**ZCCHC14 – Zinc finger CCHC domain-containing protein 14, Homo sapiens [Q8WYQ9]**

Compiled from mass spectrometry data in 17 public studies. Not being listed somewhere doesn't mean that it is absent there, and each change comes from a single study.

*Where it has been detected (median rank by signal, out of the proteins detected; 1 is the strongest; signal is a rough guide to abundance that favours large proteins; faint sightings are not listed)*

  MDA-MB-468 cells	#5600 of 11000 (1 study)
  Merkel cell carcinoma xenograft tumor (Homo sapiens with Mus musculus)	#6300 of 11000 (1 study)
  D283 Med cells	#6700 of 9600 (1 study)
  HCT116 cells	#7500 of 11000 (1 study)

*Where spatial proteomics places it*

  centrosome	HEK293 cells

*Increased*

  Torin plus ATR inhibitor vs Torin alone [cultured human cells (FamB set)]: 1.5x (n=4)
  elesclomol with CuCl2 vs vehicle (DMSO) [human HT-1080 fibrosarcoma cells]: 1.3x (n=3)
  day 2 vs day 0 of neuronal differentiation [H9 human embryonic stem cells differentiating into induced neurons by NGN2 induction]: 1.4x (n=2)
  day 4 vs day 0 of neuronal differentiation [H9 human embryonic stem cells differentiating into induced neurons by NGN2 induction]: 1.4x (n=2)
  day 6 vs day 0 of neuronal differentiation [H9 human embryonic stem cells differentiating into induced neurons by NGN2 induction]: 1.3x (n=2)
  day 8 vs day 0 of neuronal differentiation [H9 human embryonic stem cells differentiating into induced neurons by NGN2 induction]: 1.6x (n=2); this study has 2 more such comparisons
  day 60 vs day 5 of maturation, cTnC D65A mutant [human iPSC-derived cardiomyocytes]: quantified only in D65A day 60 flat (n=3)

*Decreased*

  replicative senescent vs proliferative, both ATP-supplemented [NP-40-insoluble fraction of human IMR90 lung fibroblasts]: 2.4x (n=4)
  day 10 of neuronal differentiation vs undifferentiated iPSCs [human KOLF2.1J iPSCs differentiated into neurons in culture]: 1.7x (n=5)
  day 14 of neuronal differentiation vs undifferentiated iPSCs [human KOLF2.1J iPSCs differentiated into neurons in culture]: 2.1x (n=5)
  day 21 of neuronal differentiation vs undifferentiated iPSCs [human KOLF2.1J iPSCs differentiated into neurons in culture]: 2.1x (n=5)
  day 28 of neuronal differentiation vs undifferentiated iPSCs [human KOLF2.1J iPSCs differentiated into neurons in culture]: 2.4x (n=5)

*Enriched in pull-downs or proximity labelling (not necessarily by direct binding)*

  RNA1.2 sense probe vs antisense probe [lncRNA RAP-MS pull-downs from human foreskin fibroblasts lytically infected with HCMV Toledo]: quantified only in RNA1.2 sense (n=2)
  RNA4.9 sense probe vs antisense probe [lncRNA RAP-MS pull-downs from human foreskin fibroblasts lytically infected with HCMV Toledo]: quantified only in RNA4.9 sense (n=2)
  PSMA4-miniTurbo pull-down vs miniTurbo-only control pull-down, both untreated [streptavidin pull-downs of biotinylated proteins from human HEK293 (Flp-In T-REx) cells expressing PSMA4-miniTurbo vs streptavidin pull-downs of biotinylated proteins from human HEK293 (Flp-In T-REx) cells expressing miniTurbo alone]: 2.6x (n=4)
  GlcNAz labeling vs no GlcNAz [GlcNAz click-chemistry pull-downs from human HEK293T cells]: 8.6x (n=3)
  TurboID::SQSTM1 pull-down vs TurboID alone [streptavidin pull-downs of biotinylated proteins from human HEK-293T cells transduced with lentiviral constructs]: 9.9x (n=4)
  673A-Ald probe pull-down vs DMSO no-probe control [streptavidin pull-downs from human cells with doxycycline-induced NRAS Q61R expression after 14 days of senescence induction]: quantified only in 673A-Ald probe (n=4)
  APEX2-ULK1-K46I vs APEX2 alone, both tethered to mitochondria [APEX2 proximity-labelling streptavidin pull-downs from human U2OS Flp-In T-REx cells expressing mitochondria-anchored FRB-FIS1]: quantified only in ULK1 K46I (n=3)

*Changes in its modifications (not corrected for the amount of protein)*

  S210 phosphorylation (Q8WYQ9): 10% serum (10 min) vs untreated [human DLD-1 cells]: 13x higher (n=4)
  S210 phosphorylation (Q8WYQ9): 10% serum (10 min) vs untreated [human ML-1 cells]: 3.5x higher (n=4)